## SAMHD1 – Deoxynucleoside triphosphate triphosphohydrolase SAMHD1 in Homo sapiens (entries 1 to 279 of 1119)

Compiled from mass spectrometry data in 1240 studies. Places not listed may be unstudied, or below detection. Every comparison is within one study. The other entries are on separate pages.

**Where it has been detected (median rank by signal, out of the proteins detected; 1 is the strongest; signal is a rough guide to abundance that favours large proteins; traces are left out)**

CD4+CCR6+ T cells; rank 18 of 5000 (1 study)
memory T cells; rank 29 of 5500 (1 study)
naive T cells; rank 30 of 5400 (1 study)
monocytes (Homo sapiens with Zika virus); rank 33 of 2800 (1 study)
monocytes; rank 42 of 2900 (4 studies, 30 to 76)
regulatory T cells; rank 49 of 3100 (1 study)
CD3+ T cells; rank 53 of 3100 (1 study)
monocyte-derived dendritic cells; rank 46 of 2100 (1 study)
conventional CD4+ T cells; rank 56 of 3000 (1 study)
macrophages; rank 66 of 3600 (2 studies, 52 to 79)
naive pluripotent stem cells; rank 78 of 4300 (1 study)
intermediate monocytes; rank 78 of 4100 (1 study)
iPSC-derived microglia; rank 90 of 4800 (4 studies, 64 to 180)
umbilical cord blood; rank 61 of 2200 (1 study)
peripheral blood mononuclear cells; rank 100 of 5900 (5 studies, 38 to 940)
SKM-1 cells; rank 100 of 6000 (1 study)
induced regulatory T cells; rank 85 of 3500 (1 study)
synovial membrane; rank 130 of 7000 (1 study)
nasal epithelium ALI culture (Homo sapiens with Severe acute respiratory syndrome coronavirus 2); rank 100 of 4300 (1 study)
nasal epithelium ALI culture; rank 100 of 4300 (1 study)
pericytes; rank 130 of 6500 (1 study)
THP-1 cells (Homo sapiens with Semliki Forest virus); rank 130 of 4900 (1 study)
EOL-1 cells; rank 140 of 5900 (1 study)
AML blasts; rank 150 of 5800 (2 studies, 100 to 200)
iPSC-derived macrophages; rank 140 of 4500 (4 studies, 46 to 270)
THP-1 macrophages (Homo sapiens with Vaccinia virus); rank 170 of 7200 (1 study)
THP-1 cells (Homo sapiens with Mycobacterium marinum); rank 110 of 3100 (1 study)
acute myeloid leukemia cells; rank 140 of 4300 (1 study)
monocyte-derived mature dendritic cells (Homo sapiens with Human alphaherpesvirus 2); rank 140 of 3900 (1 study)
CD8+ T cells; rank 110 of 2400 (4 studies, 48 to 1600)
monocyte-derived mature dendritic cells (Homo sapiens with Human alphaherpesvirus 1); rank 140 of 3900 (1 study)
mature monocyte-derived dendritic cells (Homo sapiens with human herpesvirus 1); rank 140 of 3800 (1 study)
mature monocyte-derived dendritic cells (Homo sapiens with human herpesvirus 2); rank 140 of 3800 (1 study)
activated CD4+ T cells; rank 140 of 3400 (1 study)
intervertebral disc (Homo sapiens with Mycobacterium tuberculosis); rank 92 of 1400 (1 study)
monocyte-derived mature dendritic cells; rank 160 of 3900 (1 study)
mature monocyte-derived dendritic cells; rank 160 of 3800 (1 study)
vestibular schwannoma; rank 61 of 530 (1 study)
bone marrow; rank 170 of 3800 (2 studies, 140 to 200)
microglia; rank 230 of 7200 (1 study)
small airway; rank 140 of 2600 (1 study)
air-liquid interface bronchial epithelial cultures (Homo sapiens with Rhinovirus C); rank 120 of 1900 (1 study)
peripheral blood leukemia cells; rank 220 of 5600 (3 studies, 110 to 330)
honeycomb cyst airway; rank 170 of 3500 (1 study)
pleura; rank 230 of 5500 (1 study)
peripheral blood AML blasts; rank 230 of 5500 (1 study)
pericytes (Homo sapiens with Severe acute respiratory syndrome coronavirus 2); rank 250 of 6500 (1 study)
tumor-associated macrophages; rank 210 of 4700 (2 studies, 110 to 320)
pericytes (Homo sapiens with Human immunodeficiency virus 1 with Severe acute respiratory syndrome coronavirus 2); rank 260 of 6500 (1 study)
monocyte-derived macrophages; rank 200 of 3900 (10 studies, middle half 120 to 220)
vertebra bone marrow; rank 240 of 5400 (1 study)
spleen; rank 190 of 3200 (1 study)
upper respiratory tract swabs (Homo sapiens with Severe acute respiratory syndrome coronavirus 2); rank 120 of 1200 (1 study)
CD4+ T cells; rank 180 of 2700 (5 studies, 59 to 1400)
CD4+ CAR-T cells; rank 260 of 5100 (1 study)
THP-1 macrophages; rank 230 of 4000 (10 studies, middle half 140 to 380)
circulating osteoprogenitor cells; rank 200 of 2900 (1 study)
thymus; rank 210 of 3100 (1 study)
SW1990 cells; rank 320 of 7000 (1 study)
bone marrow leukemic blasts; rank 190 of 2200 (1 study)
CD8+ CAR-T cells; rank 320 of 6400 (1 study)
sonicate fluid; rank 210 of 2700 (1 study)
T cells; rank 260 of 3900 (6 studies, 48 to 460)
pancreatic stroma; rank 190 of 2000 (1 study)
CD8+ T cell clones; rank 230 of 2800 (1 study)
head and neck squamous cell carcinoma tumor; rank 420 of 9200 (1 study)
Burkitt lymphoma tumor; rank 320 of 4900 (1 study)
THP-1 cells; rank 310 of 4400 (20 studies, middle half 160 to 510)
Mono-Mac-6 cells; rank 360 of 6000 (1 study)
cultured adipocytes; rank 380 of 6000 (1 study)
pancreatic tumor; rank 350 of 5100 (4 studies, 240 to 720)
lung tumor; rank 340 of 4700 (5 studies, 120 to 470)
tumor; rank 390 of 6200 (1 study)
CD34+ hematopoietic stem/progenitor cells; rank 420 of 7000 (1 study)
epithelium overlying fibroblastic foci; rank 250 of 2500 (1 study)
urothelial tumoroids; rank 320 of 3800 (1 study)
ovarian tumor; rank 440 of 7300 (3 studies, 260 to 1000)
MV4-11 cells; rank 410 of 6300 (6 studies, 230 to 1300)
pelvis bone marrow; rank 390 of 5500 (1 study)
PNT1A cells; rank 390 of 5300 (1 study)
HFF-1 cells (Homo sapiens with Human betaherpesvirus 5); rank 380 of 5100 (1 study)
mitral valve; rank 290 of 3000 (1 study)
astrocytes (Homo sapiens with Severe acute respiratory syndrome coronavirus 2); rank 400 of 5600 (1 study)
white blood cells; rank 260 of 2100 (2 studies, 180 to 340)
exocrine pancreas; rank 430 of 5800 (2 studies, 130 to 740)
metastatic tumor; rank 260 of 2100 (1 study)
astrocytes (Homo sapiens with Human immunodeficiency virus 1 with Severe acute respiratory syndrome coronavirus 2); rank 440 of 5600 (1 study)
breast; rank 390 of 4200 (4 studies, 260 to 860)
adrenal gland; rank 490 of 6300 (3 studies, 330 to 740)
LX-2 cells; rank 530 of 7300 (2 studies, 500 to 560)
MM6 cells; rank 480 of 5900 (1 study)
leukemic stem/progenitor cells; rank 550 of 7800 (1 study)
metastatic pancreatic ductal adenocarcinoma tumor; rank 520 of 7000 (1 study)
urothelial tumor cells; rank 380 of 3700 (1 study)
SNU-C5 cells (Homo sapiens with Escherichia coli); rank 600 of 9100 (1 study)
pelvis; rank 470 of 5400 (1 study)
lung airway cells; rank 250 of 1500 (1 study)
dermis; rank 310 of 2300 (3 studies, 160 to 490)
fibroblasts (Homo sapiens with Human betaherpesvirus 5); rank 530 of 6900 (1 study)
ileum; rank 390 of 3500 (1 study)
OCI-AML3 cells; rank 430 of 4300 (3 studies, 230 to 660)
adrenal medulla; rank 320 of 2400 (1 study)
peripheral nerve; rank 140 of 450 (1 study)
colon mucosa; rank 410 of 3700 (4 studies, 280 to 480)
melanoma; rank 570 of 7300 (3 studies, 340 to 1500)
DKFZ-BT66 cells; rank 510 of 5700 (1 study)
SNU-C5 cells; rank 610 of 8000 (1 study)
lung; rank 380 of 3100 (11 studies, middle half 290 to 510)
EBC-1 cells; rank 580 of 7100 (1 study)
AML cells; rank 530 of 5800 (4 studies, 260 to 1700)
lymphoblastoid cells; rank 420 of 3600 (2 studies, 350 to 490)
synovial fibroblasts; rank 540 of 6000 (1 study)
mobilized peripheral blood CD34+ cells; rank 640 of 8300 (1 study)
SIG-M5 cells; rank 540 of 5800 (1 study)
MCF7-TR cells; rank 400 of 3100 (1 study)
oral squamous cell carcinoma tissue; rank 300 of 1700 (1 study)
trigeminal ganglion; rank 340 of 2300 (1 study)
skull bone marrow; rank 480 of 4300 (1 study)
MFM223 and MDA-MB-231 cells; rank 600 of 6900 (1 study)
ovarian carcinoma; rank 490 of 4400 (1 study)
ML-2 cells; rank 580 of 5800 (1 study)
vertebra; rank 580 of 5700 (1 study)
gastric tumor tissue immune cells; rank 320 of 1600 (1 study)
lung alveoli; rank 320 of 1700 (1 study)
craniopharyngioma; rank 470 of 3600 (1 study)
tonsil; rank 470 of 3600 (2 studies, 440 to 500)
liver metastasis; rank 660 of 7000 (1 study)
sural nerve; rank 240 of 920 (1 study)
endometrium; rank 500 of 4000 (1 study)
adipocytes; rank 440 of 3000 (1 study)
RC-K8 cells; rank 700 of 7800 (1 study)
tumor pericytes; rank 600 of 5600 (1 study)
colorectal tumor; rank 510 of 4000 (5 studies, 400 to 960)
colon submucosa/wall; rank 440 of 3000 (1 study)
podocytes; rank 420 of 2700 (2 studies, 340 to 500)
CD34+ bone marrow cells; rank 520 of 4100 (1 study)
pancreatic tumor stroma; rank 360 of 1900 (1 study)
chronic lymphocytic leukemia cells; rank 510 of 3800 (3 studies, 470 to 930)
nasal mucosa; rank 410 of 2400 (2 studies, 340 to 480)
renal proximal tubular epithelial cells; rank 720 of 7500 (1 study)
HFF-1 cells (Homo sapiens with Monkeypox virus); rank 460 of 3000 (1 study)
CHLA-266 cells; rank 440 of 2700 (1 study)
renal proximal tubular epithelial cells (Homo sapiens with BK polyomavirus); rank 730 of 7500 (1 study)
fibroblastic foci; rank 380 of 2000 (2 studies, 300 to 460)
iris; rank 450 of 2800 (1 study)
skull; rank 560 of 4200 (2 studies, 470 to 650)
LM2 cells; rank 750 of 7400 (1 study)
colon; rank 580 of 4300 (8 studies, middle half 390 to 680)
mature scar; rank 330 of 1400 (1 study)
hCMEC/D3 cells; rank 650 of 5500 (2 studies, 230 to 1100)
exocrine pancreas parenchyma; rank 440 of 2500 (1 study)
RS4;11 cells; rank 670 of 5800 (1 study)
HCA2 fibroblasts; rank 400 of 2000 (1 study)
CHME3 cells; rank 550 of 3800 (1 study)
trophectoderm-like cells; rank 840 of 8600 (1 study)
bronchoalveolar lavage fluid; rank 400 of 1900 (4 studies, 230 to 890)
OCI-Ly1 cells; rank 820 of 7900 (1 study)
SNU-423 cells; rank 750 of 6600 (1 study)
COR-L24 cells; rank 860 of 8500 (1 study)
NCI-H929 cells; rank 860 of 8500 (1 study)
2102Ep cells; rank 530 of 3200 (1 study)
skin; rank 550 of 3400 (11 studies, middle half 430 to 970)
NB4 cells; rank 660 of 4900 (2 studies, 47 to 1300)
KMS-34 cells; rank 640 of 4700 (1 study)
bone marrow plasma cells; rank 670 of 4900 (2 studies, 490 to 850)
medulloblastoma; rank 840 of 7700 (2 studies, 730 to 940)
pancreas; rank 570 of 3600 (6 studies, 510 to 1400)
olfactory mucosa; rank 560 of 3300 (1 study)
right atrium; rank 700 of 5200 (2 studies, 640 to 760)
brown adipocytes; rank 530 of 3100 (1 study)
carotid atherosclerotic plaque; rank 530 of 3000 (2 studies, 410 to 660)
MDA-MB-231-LM2 cells; rank 730 of 5600 (1 study)
pancreatic neuroendocrine neoplasm; rank 810 of 7000 (1 study)
LNCaP AI cells; rank 800 of 6700 (1 study)
pancreatic ductal adenocarcinoma cells; rank 370 of 1400 (1 study)
breast tumor; rank 560 of 3200 (9 studies, middle half 350 to 650)
peripheral blood leukocytes; rank 630 of 4100 (1 study)
VL-17A cells; rank 780 of 6100 (1 study)
glioblastoma stem cells; rank 590 of 3400 (1 study)
left atrial appendage; rank 470 of 2200 (1 study)
leukocytes; rank 300 of 880 (1 study)
glioblastoma tumor; rank 570 of 3100 (1 study)
MCF7 and T47D cells; rank 880 of 7400 (1 study)
Hs 766T cells; rank 500 of 2400 (2 studies, 250 to 750)
thyroid gland; rank 650 of 4000 (3 studies, 400 to 750)
alveoli; rank 380 of 1400 (1 study)
HUVEC-CS cells; rank 800 of 5900 (1 study)
Flp-In T-REx 293 cells; rank 960 of 8300 (1 study)
SUIT-2.028 cells; rank 440 of 1700 (1 study)
gastric tumor stroma; rank 410 of 1500 (1 study)
MM.1S cells; rank 790 of 5600 (8 studies, middle half 440 to 1100)
DKFZ-BT40 cells; rank 800 of 5600 (1 study)
medulloblastoma tumor; rank 970 of 8300 (1 study)
esophagus; rank 560 of 2800 (6 studies, 370 to 1300)
visceral adipose tissue; rank 520 of 2400 (2 studies, 320 to 720)
prostate cancer organoids; rank 900 of 7100 (1 study)
oral squamous cell carcinoma; rank 720 of 4600 (1 study)
H1299 cells; rank 920 of 7300 (3 studies, 910 to 2700)
infrarenal aorta; rank 520 of 2300 (1 study)
carotid artery; rank 500 of 2200 (1 study)
RPMI-8226 cells; rank 760 of 4900 (3 studies, 400 to 760)
kidney tubular epithelial cells; rank 1100 of 9200 (1 study)
SW480 cells; rank 920 of 6700 (8 studies, middle half 750 to 1400)
astrocytes; rank 710 of 4000 (2 studies, 410 to 1000)
dermal microvascular endothelial cells; rank 930 of 6700 (2 studies, 910 to 950)
KCNR cells; rank 1100 of 8700 (1 study)
granulosa cells; rank 720 of 4000 (4 studies, 490 to 1500)
JeKo-1 cells; rank 860 of 5500 (1 study)
MAST109 cells; rank 1100 of 8700 (1 study)
SGBS preadipocytes; rank 600 of 2600 (1 study)
bronchial epithelial cells; rank 720 of 3700 (1 study)
B cells; rank 640 of 2900 (3 studies, 570 to 1800)
pancreatic tumor epithelium; rank 670 of 3200 (1 study)
GAMG cells; rank 1000 of 7000 (2 studies, 590 to 1400)
ascending colon; rank 570 of 2300 (1 study)
UPMM3 cells; rank 680 of 3200 (1 study)
placenta barrier model; rank 1000 of 7000 (1 study)
prostate tumor orthograft (Homo sapiens with Mus musculus); rank 650 of 3000 (1 study)
GSC456 glioblastoma stem cells; rank 1000 of 7000 (1 study)
jejunal mucosa; rank 970 of 6400 (1 study)
1BR3-hTERT cells; rank 1000 of 7400 (1 study)
heart left ventricle; rank 1000 of 6800 (2 studies, 790 to 1200)
MEL202 R625G-DEG cells; rank 1100 of 7900 (1 study)
tumor interstitial fluid; rank 590 of 2200 (1 study)
distal colon; rank 490 of 1600 (1 study)
naive B cells; rank 720 of 3300 (2 studies, 640 to 800)
placental villi (Homo sapiens with Zika virus); rank 710 of 3200 (1 study)
bone marrow-derived mesenchymal stromal cells; rank 320 of 650 (1 study)
OKF6/TERT1 cells; rank 810 of 4100 (1 study)
left atrium; rank 920 of 5300 (1 study)
Mast97 cells; rank 1200 of 8700 (1 study)
kidney; rank 800 of 3900 (5 studies, 480 to 1300)
cultured cancer cells; rank 1200 of 8300 (1 study)
placental villi; rank 720 of 3200 (1 study)
thoracic aorta; rank 1100 of 6800 (1 study)
Ishikawa cells; rank 940 of 5400 (2 studies, 890 to 990)
SD-1 cells; rank 980 of 5700 (1 study)
SU.86.86 cells; rank 1200 of 7900 (1 study)
proximal colon; rank 520 of 1600 (1 study)
LS180 cells; rank 1400 of 11000 (1 study)
paraganglioma; rank 780 of 3500 (1 study)
glioma stem cells; rank 1100 of 7000 (3 studies, 1100 to 2900)
subcutaneous adipose tissue; rank 830 of 3900 (3 studies, 690 to 970)
cancer cell lines; rank 1100 of 6900 (2 studies, 900 to 1300)
pluripotent stem cells; rank 1000 of 5600 (1 study)
liver sinusoidal endothelial cells; rank 1100 of 6800 (1 study)
Calu-3 cells (Homo sapiens with Severe acute respiratory syndrome coronavirus 2); rank 1100 of 7400 (4 studies, 690 to 1700)
PC-3 cells; rank 1100 of 6400 (9 studies, middle half 990 to 1600)
kidney tubulointerstitium; rank 1100 of 6800 (1 study)
EA.hy926 cells; rank 1200 of 7900 (2 studies, 1200 to 1300)
iPS cells; rank 790 of 3400 (5 studies, 700 to 2800)
HepAD38 cells; rank 900 of 4400 (1 study)
meningioma; rank 550 of 1600 (2 studies, 260 to 840)
OVSAHO cells; rank 960 of 5000 (1 study)
OVCAR-8 cells; rank 1100 of 6000 (3 studies, 890 to 2600)
mural thrombus; rank 570 of 1700 (1 study)
cancer-associated fibroblasts; rank 1100 of 6700 (2 studies, 770 to 1500)
right atrial appendage; rank 860 of 3900 (1 study)
appendix; rank 620 of 2000 (1 study)
iPSC-derived midbrain progenitor cells; rank 1100 of 6700 (1 study)
HCCLM3 cells; rank 1100 of 5800 (1 study)
internal thoracic artery endothelial cells; rank 770 of 3000 (1 study)
LGG275 astrocytoma cells; rank 1000 of 5300 (1 study)
HPNE cells; rank 990 of 4900 (1 study)
myospheres; rank 710 of 2500 (1 study)
3D bone model; rank 830 of 3300 (1 study)
kidney tubules; rank 1000 of 5000 (1 study)
NCI-H292 cells; rank 1100 of 6000 (1 study)
terminal ileum; rank 560 of 1500 (1 study)
Flp-In 293 cells; rank 1300 of 7700 (1 study)
testis; rank 900 of 3900 (2 studies, 650 to 1100)
meninges; rank 800 of 3100 (1 study)
LS1034 cells; rank 1300 of 7900 (1 study)
colorectal adenoma; rank 1000 of 5200 (2 studies, 990 to 1100)
urinary bladder; rank 800 of 3100 (2 studies, 710 to 900)
stem cell-derived islets; rank 1000 of 4700 (1 study)
mesangial cells; rank 1200 of 6800 (1 study)
iPSC-derived cortical neurons; rank 1000 of 4600 (1 study)
gastric tumor tissue; rank 570 of 1500 (1 study)